== PA 38:6 ==

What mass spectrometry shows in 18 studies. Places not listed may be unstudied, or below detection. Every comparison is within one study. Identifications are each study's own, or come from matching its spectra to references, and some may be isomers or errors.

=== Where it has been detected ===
- blood plasma (Homo sapiens); 4 studies
- kidney (Mus musculus); 2 studies
- sciatic nerve (Mus musculus); 2 studies
- liver (Mus musculus); 2 studies
- cultured cells (Trypanosoma brucei brucei); 2 studies
- Huh-7 Lok cells (Homo sapiens); 1 study
- blood serum (Homo sapiens); 1 study
- skeletal muscle (Homo sapiens); 1 study
- muscle (Homo sapiens); 1 study
- hepatocytes (Homo sapiens); 1 study
- umbilical cord blood plasma (Homo sapiens); 1 study
- cord blood plasma (Homo sapiens); 1 study
- adipose stem cells (Homo sapiens); 1 study
- blood plasma (Mus musculus); 1 study
- retina (Mus musculus); 1 study
- dorsal root ganglion (Mus musculus); 1 study
- CH12 cells (Mus musculus); 1 study
- brain (Mus musculus); 1 study
- spinal cord (Mus musculus); 1 study
- Neuro2A cells (Mus musculus); 1 study